## TMN3 – Transmembrane 9 superfamily member 3, Arabidopsis thaliana

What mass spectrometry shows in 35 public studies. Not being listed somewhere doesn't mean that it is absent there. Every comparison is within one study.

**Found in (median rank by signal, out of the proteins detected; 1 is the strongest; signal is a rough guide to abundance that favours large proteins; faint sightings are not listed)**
• cell suspension culture: rank 530 of 4800 (1 study)
• cultured cells: rank 650 of 3500 (3 studies, 470 to 1700)
• seed: rank 980 of 7800 (1 study)
• seedling: rank 1300 of 4000 (7 studies, 700 to 3900)
• root: rank 1700 of 5700 (6 studies, 440 to 2700)
• dry seed: rank 1600 of 2800 (1 study)
• whole plant: rank 2100 of 4600 (5 studies, 1100 to 7200)
• rosette: rank 1900 of 3600 (2 studies, 690 to 3100)
• shoot: rank 2500 of 5200 (4 studies, 1200 to 3900)
• leaf: rank 2000 of 3200 (3 studies, 1200 to 2100)
• mature pollen: rank 2100 of 3700 (1 study)

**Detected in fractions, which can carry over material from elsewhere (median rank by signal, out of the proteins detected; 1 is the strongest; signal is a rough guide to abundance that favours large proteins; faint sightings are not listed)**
• root, plasma membrane: rank 160 of 4800 (1 study)
• inflorescence, nuclei-enriched extract: rank 210 of 3200 (1 study)
• seed, polysomes: rank 470 of 5300 (1 study)
• pollen, mitochondria: rank 250 of 880 (1 study)
• chloroplasts: rank 550 of 3700 (1 study)
• seed, monosomes: rank 770 of 6300 (1 study)
• leaf, membranes: rank 690 of 2600 (1 study)

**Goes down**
• imbibed (48 h) vs after-ripened seeds, monosomal fraction, in seeds of Arabidopsis thaliana accession Col-0: 9.4x (n=3)
• imbibed (48 h) vs after-ripened seeds, monosomal fraction, in seeds of Arabidopsis thaliana accession Cvi-0: 9.1x (n=3)
• nitrogen starvation vs control with nitrogen, in atg7 knockout, in Arabidopsis thaliana plants: 2.2x (n=4)

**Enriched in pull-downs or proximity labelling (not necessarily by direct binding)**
• IMTACT affinity-purified vs crude mitochondrial fraction, flower buds, in mitochondria from flower buds of Arabidopsis thaliana expressing the IMTACT construct: 1.7x (n=4)